Title: Homo sapiens WD repeat domain phosphoinositide-interacting protein 1 (WIPI1)

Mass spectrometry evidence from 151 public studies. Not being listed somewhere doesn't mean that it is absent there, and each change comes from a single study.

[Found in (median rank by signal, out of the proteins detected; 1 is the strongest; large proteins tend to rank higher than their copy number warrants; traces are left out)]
- intestinal epithelial cell monolayers [#190 of 5500 (1 study)]
- WM239A cells [#740 of 7200 (1 study)]
- platelets [#1400 of 3500 (2 studies, 1100 to 1700)]
- left ventricle myocardium [#1200 of 2700 (1 study)]
- skeletal muscle [#1900 of 4900 (2 studies, 1300 to 2500)]
- U-87 MG cells [#1900 of 4900 (2 studies, 170 to 3700)]
- neutrophils [#2000 of 5000 (1 study)]
- lung tumor [#2300 of 6800 (2 studies, 1200 to 3400)]
- heart [#1900 of 4200 (1 study)]
- cultured adipocytes [#2300 of 6000 (1 study)]
- blood [#1800 of 3400 (1 study)]
- hepatocytes [#2000 of 4100 (3 studies, 1700 to 2500)]
- skin fibroblasts [#2200 of 5100 (4 studies, 1900 to 4200)]
- dermal fibroblasts [#2400 of 5800 (7 studies, 1000 to 3900)]
- vertebra bone marrow [#2400 of 5400 (1 study)]
- microglia [#2800 of 7200 (1 study)]
- lentoid bodies [#3100 of 8700 (1 study)]
- 451Lu cells [#2100 of 4000 (1 study)]
- pelvis bone marrow [#2500 of 5500 (1 study)]
- interventricular septum [#2600 of 5400 (1 study)]
- AMO-1 cells [#2500 of 5300 (1 study)]
- bone marrow plasma cells [#2700 of 5900 (1 study)]
- NCI-H929 cells [#3300 of 8500 (1 study)]
- coronary artery smooth muscle cells [#2300 of 4000 (1 study)]
- placenta barrier model [#3100 of 7000 (1 study)]
- left ventricle [#3000 of 6200 (3 studies, 2200 to 4400)]
- SK-MEL-28 cells [#4000 of 11000 (1 study)]
- dental pulp stem cells [#2600 of 4400 (1 study)]
- blood neutrophils [#2700 of 4500 (3 studies, 2400 to 2700)]
- MelJuSo cells [#3300 of 6700 (1 study)]
- fibroblasts [#3100 of 6000 (2 studies, 2300 to 3900)]
- MD55A3 cells [#3600 of 7700 (1 study)]
- MM.1S cells [#3400 of 7000 (3 studies, 3100 to 5100)]
- soleus muscle [#2500 of 3600 (1 study)]
- lung [#4100 of 9800 (2 studies, 3700 to 4600)]
- midbrain organoids [#3300 of 6300 (1 study)]
- skull bone marrow [#2800 of 4300 (1 study)]
- mesenchymal stem cells [#3500 of 6900 (2 studies, 3400 to 3500)]
- peripheral blood mononuclear cells [#3400 of 6600 (1 study)]
- PC-3 cells [#4000 of 9000 (1 study)]
- SK-MEL-2 cells [#3500 of 6600 (1 study)]
- foreskin fibroblasts [#4100 of 8800 (1 study)]
- melanoma cells [#3800 of 7400 (1 study)]
- skin [#3000 of 4700 (1 study)]
- kidney tubules [#3100 of 5000 (1 study)]
- iPSC-derived astrocytes [#3700 of 6900 (2 studies, 2900 to 4500)]
- myocardium [#3500 of 6000 (1 study)]
- cholangiocytes [#3900 of 7500 (1 study)]
- monocyte-derived macrophages [#3200 of 5100 (2 studies, 2800 to 3700)]
- induced neurons [#4000 of 7600 (1 study)]
- blood outgrowth endothelial cells [#4200 of 8300 (1 study)]
- colorectal tumor [#4700 of 10000 (1 study)]
- fibroblasts (Homo sapiens with Murine respirovirus) [#4100 of 7300 (1 study)]
- iPSC-derived macrophages [#3500 of 5300 (3 studies, 2300 to 5000)]
- luminal progenitor cells [#3600 of 5800 (1 study)]
- osteoblasts [#4000 of 7100 (1 study)]
- liver endothelial cells [#4400 of 8400 (1 study)]
- cardiac endothelial cells [#4400 of 8400 (1 study)]
- bone marrow mesenchymal stem cells [#4100 of 7100 (1 study)]
- left atrium [#3600 of 5300 (1 study)]
- bone marrow mesenchymal stromal cells [#3800 of 5800 (1 study)]
- THP-1 macrophages [#3700 of 5600 (1 study)]
- endothelial colony forming cells [#4600 of 8300 (1 study)]
- synovial fibroblasts [#3900 of 6000 (1 study)]
- JJN-3 cells [#4700 of 8400 (1 study)]
- iPSC-derived cardiomyocytes [#4000 of 6000 (1 study)]
- IMR-90 cells [#4500 of 7500 (1 study)]
- choroid plexus organoids [#4100 of 6300 (1 study)]
- MDA-MB-231 cells [#4300 of 6600 (3 studies, 4100 to 4700)]
- HMy2.C1R cells [#4700 of 7700 (1 study)]
- sperm [#4500 of 6800 (2 studies, 3300 to 5600)]
- organotypic epidermis [#4400 of 6700 (1 study)]
- lung endothelial cells [#5000 of 8500 (1 study)]
- MCF7 cells [#4900 of 7800 (3 studies, 4500 to 6000)]
- embryoid bodies [#5200 of 8900 (1 study)]
- colon goblet cells [#4600 of 6800 (1 study)]
- HUVEC [#5300 of 8900 (2 studies)]
- kidney endothelial cells [#5300 of 8500 (1 study)]
- MDA-MB-468 cells [#5500 of 8800 (2 studies, 4600 to 6300)]
- Calu-3 cells (Homo sapiens with Severe acute respiratory syndrome coronavirus 2) [#5100 of 7500 (2 studies)]
- HFFF-TERT fibroblasts (Homo sapiens with Human betaherpesvirus 5) [#5200 of 7800 (1 study)]
- OPM-2 cells [#5400 of 8100 (1 study)]
- HepG2 cells [#5500 of 8200 (5 studies, 4100 to 6200)]
- SW480 cells [#5600 of 8500 (3 studies, 4600 to 5600)]
- HCT116 cells [#5800 of 8700 (3 studies, 5000 to 6600)]
- LP-1 cells [#5600 of 8100 (1 study)]
- SW1463 cells [#5900 of 8600 (1 study)]
- aortic endothelial cells [#6000 of 8600 (1 study)]
- trophectoderm-like cells [#6000 of 8600 (1 study)]
- head and neck squamous cell carcinoma tumor [#6400 of 9200 (1 study)]
- Huh7 cells [#6700 of 9800 (3 studies, 4500 to 6700)]
- 1321N1 cells [#7400 of 11000 (1 study)]

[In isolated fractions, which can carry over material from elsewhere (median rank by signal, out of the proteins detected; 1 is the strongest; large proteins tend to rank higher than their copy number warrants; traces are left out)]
- foreskin fibroblasts, cytoplasm [#1500 of 5900 (1 study)]
- engineered vascular tissue, soluble extract [#2200 of 8100 (1 study)]

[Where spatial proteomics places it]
- cytosol [SGBS adipocytes, SGBS preadipocytes]
- cytoplasmic ribonucleoprotein granule [HEK293 cells]
- mitochondrion (UniProt gives Golgi and endosome) [iNeurons]

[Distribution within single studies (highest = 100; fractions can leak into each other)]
- thyroid cancer cells 100, pleura cancer cell lines 56, skin cancer cell lines 41, central nervous system cancer cell lines 29, down to bone cancer cell lines 7
- SK-BR-3 cells 100, HCC1569 cells 55, MCF7 cells 42, HCC1954 cells 41, down to BT-549 cells 33
- T47D cells 100, HCC1419 cells 72, MDA-MB-157 cells 59, SUM149PT cells 53, down to CAL-51 cells 32
- HCC1599 cells 100, SUM185PE cells 75, MDA-MB-231 cells 64, HCC2157 cells 61, down to BT-549 cells 34
- foreskin fibroblasts 100, embryoid bodies 57, embryonic stem cells 32
- G-361 cells 100, SH-4 cells 21, A375 cells 20, SK-MEL-1 cells 19, down to SK-MEL-3 cells 8
- TALL-104 cells 100, NALM-16 cells 57, 697 cells 53, CCRF-HSB-2 cells 50, down to Kasumi-9 cells 10
- PLC/PRF/5 cells 100, SNU-387 cells 51, Huh7 cells 42, HepG2 cells 34, down to HuH-1 cells 4
- SK-MEL-2 cells 100, MCF7 cells 39, LPS141 cells 20, SK-MEL-147 cells 19, down to K562 cells 11

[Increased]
- 6 Gy irradiation (48 h) vs untreated, in PBRM1 knockout cells, in human 1BR3-hTERT immortalized fibroblasts: 1.7x (n=2)
- gefitinib (48 h) vs untreated, both with BCL6 siRNA, in human A431 epidermoid carcinoma cells: 1.4x (n=3)
- 3D culture vs 2D culture, in human C3A hepatocellular carcinoma cells: 1.8x (n=3)
- embryoid body differentiation vs undifferentiated stem cells, in embryoid bodies differentiated from human HS980 embryonic stem cells vs human HS980 embryonic stem cells: 1.8x (n=3)
- polychromatophilic stage vs late basophilic stage, in FACS-sorted erythroid cells from in vitro differentiation of human CD34+ hematopoietic stem and progenitor cells: 1.7x (n=4)
- orthochromatic stage vs polychromatophilic stage, in FACS-sorted erythroid cells from in vitro differentiation of human CD34+ hematopoietic stem and progenitor cells: 2x (n=4)
- chloroquine vs untreated, in human Hap1 cells: 1.8x (n=2)
- TGFB1 (10 ng/mL, 48 h) vs untreated, in human HCCLM3 hepatocellular carcinoma cells: 3.2x (n=3)
- auxin-induced UPF1 depletion (24 h) vs DMSO, in human HCT116 cells with auxin-inducible degron-tagged UPF1: 1.6x (n=4)
- 14 days on 2D polystyrene vs day 0, in CD34-positive hematopoietic stem cells from mobilized peripheral blood of healthy donors, expanded in vitro: 2.2x (n=4)
- 14 days on 3D PDMS scaffolds vs day 0, in CD34-positive hematopoietic stem cells from mobilized peripheral blood of healthy donors, expanded in vitro: 2.4x (n=4)
- day 11 vs day 7 of culture, in human hematopoietic stem cells cultured ex vivo: quantified only in Day 11 (n=4)
- PHD2 and GSTP1 double knockout vs control, in human HT29 colorectal cancer cells: 1.5x (n=3)
- dengue virus 2 infection vs mock, in empty-vector control cells, in human Huh7.5 hepatoma cells transduced with lentivirus: 2x (n=5)
- day 7 vs day 0 of differentiation, in human imBMEP-A immortalized bone marrow erythroid progenitor cells: 3.5x (n=8)
- Inflachromene (5 days) vs untreated, in proliferative early-passage human IMR90 lung fibroblasts: 1.6x (n=3)
- serum starvation (0.01% FBS, 1 day) vs complete medium, in proliferative early-passage human IMR90 lung fibroblasts: 1.9x (n=3)
- replicative senescence vs proliferative cells, in human IMR90 lung fibroblasts: 1.7x (n=4)
- replicative senescence vs proliferative, in human IMR90 lung fibroblasts: 1.5x (n=4)
- replicative senescence vs proliferative, both treated with 8 uM Bortezomib for 4 h, in human IMR90 lung fibroblasts: 1.7x (n=4)
- day 2 vs day 0 of neuronal differentiation, in H9 human embryonic stem cells differentiating into induced neurons by NGN2 induction: 1.8x (n=2)
- day 4 vs day 0 of neuronal differentiation, in H9 human embryonic stem cells differentiating into induced neurons by NGN2 induction: 2x (n=2)
- day 6 vs day 0 of neuronal differentiation, in H9 human embryonic stem cells differentiating into induced neurons by NGN2 induction: 2.2x (n=2)
- day 8 vs day 0 of neuronal differentiation, in H9 human embryonic stem cells differentiating into induced neurons by NGN2 induction: 2.2x (n=2); this study has 2 more such comparisons
- day 7 of neuronal induction vs undifferentiated iPSCs, in human iPSC-derived cells carrying doxycycline-inducible NGN2, cultured feeder-free: 10x (n=3)
- day 14 of neuronal induction vs undifferentiated iPSCs, in human iPSC-derived cells carrying doxycycline-inducible NGN2, cultured feeder-free: 5.2x (n=3)
- day 60 vs day 5 of maturation, wild type, in human iPSC-derived cardiomyocytes: 3.2x (n=3)
- day 60 vs day 5 of maturation, cTnC D65A mutant, in human iPSC-derived cardiomyocytes: 12x (n=3)
- day 17 of differentiation vs day 0, in human induced pluripotent stem cells differentiated into keratinocytes in culture: 3.3x (n=5)
- day 3 of neuronal differentiation vs undifferentiated iPSCs, in human KOLF2.1J iPSCs differentiated into neurons in culture: 6.6x (n=5)
- day 7 of neuronal differentiation vs undifferentiated iPSCs, in human KOLF2.1J iPSCs differentiated into neurons in culture: 7.4x (n=5)
- day 10 of neuronal differentiation vs undifferentiated iPSCs, in human KOLF2.1J iPSCs differentiated into neurons in culture: 4.9x (n=5)
- day 14 of neuronal differentiation vs undifferentiated iPSCs, in human KOLF2.1J iPSCs differentiated into neurons in culture: 1.9x (n=5)
- day 5 vs day 0 of doxycycline-induced NGN3 differentiation, in human NGN3-inducible iPSC-derived neurons (NGN3m line) differentiated in culture: quantified only in Day 5 (n=3)
- pitavastatin (24 h) vs DMSO, in BRAF-inhibitor resistant cells, in human K029A melanoma cells: 1.3x (n=3)
- 10 nM R1881 vs ethanol vehicle, in human LNCaP cells grown in charcoal-stripped serum medium: 8.3x (n=3)
- long-term estrogen-deprived (LTED) cells in their own estrogen-free medium vs parental cells in normal medium, in human MCF7 breast cancer cells: 1.7x (n=3)
- tamoxifen-resistant (TAMR) cells with 4-hydroxytamoxifen vs parental cells in normal medium, in human MCF7 breast cancer cells: 1.6x (n=3)
- palbociclib (7 days) vs DMSO, in serum-containing medium, in human MDA-MB-231 breast cancer cells: 2.8x (n=2)
- palbociclib (7 days) vs DMSO, serum-free medium for the last 24 h, in human MDA-MB-231 breast cancer cells: 2.1x (n=3)
- CDS2 knockout vs control sgRNA, in human NCI-H2030 lung cancer cells: 2.3x (n=4)
- doxycycline-induced CDS2 knockout vs DMSO vehicle, in human OMM2.5 uveal melanoma cells expressing Cas9 with a doxycycline-inducible CDS2 sgRNA: 1.8x (n=3)
- compound T (48 h) vs DMSO, in human PC3 cells: 1.7x (n=3)
- day 3 vs day 0 of neuronal induction, 2D culture, in human ReNcell neural stem cells differentiated into neurons: 2x (n=2)
- day 8 vs day 0 of neuronal induction, 2D culture, in human ReNcell neural stem cells differentiated into neurons: 1.9x (n=2)
- day 18 vs day 0 of neuronal induction, 2D culture, in human ReNcell neural stem cells differentiated into neurons: 2.5x (n=2)
- day 3 vs day 0 of neuronal induction, 3D culture, in human ReNcell neural stem cells differentiated into neurons: 1.6x (n=2)
- HFrEF with right ventricular dysfunction vs non-failing donor hearts, in right ventricular myocardium of human hearts: 1.5x (n=10)
- 10 µM TBBPA vs DMSO (8 days), in in vitro differentiated human SGBS adipocytes: 2.9x (n=4)
- 10 µM TCBPA vs DMSO (8 days), in in vitro differentiated human SGBS adipocytes: 2x (n=4)
- differentiation for 10 days vs undifferentiated, wild type, in human SH-SY5Y neuroblastoma cells: 1.9x (n=3)
- hypoxia vs normoxia, both at pH 6.4, in human SW1222 colorectal cancer cells: 2.2x (n=3)
- acidic pH 6.4 vs pH 7.4, both in hypoxia, in human SW1222 colorectal cancer cells: 3.5x (n=3)
- reconditioning with whole blood vs decellularized, in tissue-engineered human veins: 2x (n=15)

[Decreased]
- osteogenic induction for 14 days vs growth medium (day 0), mock control cells, in human ASC/TERT1 adipose-derived mesenchymal stem cells carrying an empty vector: 2.6x (n=3)
- osteogenic induction for 14 days vs growth medium (day 0), control shRNA cells, in human ASC/TERT1 adipose-derived mesenchymal stem cells carrying a control shRNA vector: 1.8x (n=3)
- HCMV infection (48 h) vs mock, in wild-type cells, in human HFF-1 foreskin fibroblasts: 1.8x (n=4)
- HCMV infection (72 h) vs mock, in ZAP knockout cells, in human HFF-1 foreskin fibroblasts: 1.8x (n=4)
- DMAG-17 (3 days) vs untreated, in proliferative early-passage human IMR90 lung fibroblasts: 1.6x (n=3)
- iPSC 201B7 vs parental dermal fibroblasts, in human induced pluripotent stem cells 201B7 vs human dermal fibroblasts HDF1388 in culture: 9.3x (n=3)
- chronic BRAF-inhibitor resistant vs parental, both DMSO-treated, in human K029A melanoma cells: 2.5x (n=3)
- pitavastatin plus GGPP vs pitavastatin alone, in BRAF-inhibitor resistant cells, in human K029A melanoma cells: 1.4x (n=3)
- TGF-β1 vs untreated, in conditioned medium of human LX-2 hepatic stellate cell line: 2.1x (n=4)
- rosiglitazone vs DMSO (8 days), in in vitro differentiated human SGBS adipocytes: 1.8x (n=3)
- 10 µM TBBPS vs DMSO (8 days), in in vitro differentiated human SGBS adipocytes: 1.6x (n=4)

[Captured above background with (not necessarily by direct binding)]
- BirA-YAP pull-down vs BirA empty, in streptavidin BioID pull-downs from human LX-2 hepatic stellate cells: 2.8x (n=3)
- BirA-TAZ pull-down vs BirA empty, in streptavidin BioID pull-downs from human LX-2 hepatic stellate cells: 2.9x (n=3)
- IFNAR2-TurboID vs Lyn11-GFP-TurboID, no IFN-α2, in streptavidin pull-downs of biotinylated proteins from human MRC-5/hTERT lung fibroblasts expressing TurboID fusions: 3.4x (n=3)
- IFNAR2-TurboID vs Lyn11-GFP-TurboID, both with IFN-α2 for 20 min, in streptavidin pull-downs of biotinylated proteins from human MRC-5/hTERT lung fibroblasts expressing TurboID fusions: 3.8x (n=3)

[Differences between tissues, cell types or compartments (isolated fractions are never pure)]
- primary adipocytes vs stromal vascular fraction, in Homo sapiens: 3.5x lower (n=7)
- foreskin fibroblasts vs HS980 embryonic stem cells, in Homo sapiens: 3.1x higher (n=3)
- HepG2 cells vs PH5CH hepatocytes, in Homo sapiens: 5.1x higher (n=3)

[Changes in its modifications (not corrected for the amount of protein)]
- S267 phosphorylation (Q5MNZ9): 10% serum (10 min) vs untreated, in human cardiac myocytes (HCM) in culture: 5.9x lower (n=4)
- S376 phosphorylation (Q5MNZ9): 10% serum (10 min) vs untreated, in human ML-1 cells: 2.1x higher (n=4)
- S380 phosphorylation (Q5MNZ9): 10% serum (10 min) vs untreated, in human cardiac myocytes (HCM) in culture: 22x lower (n=4)
- S380 phosphorylation (Q5MNZ9): 10% serum (10 min) vs untreated, in human ML-1 cells: 15x lower (n=4)
- Y381 phosphorylation (Q5MNZ9): 10% serum (10 min) vs untreated, in human ML-1 cells: 11x higher (n=4)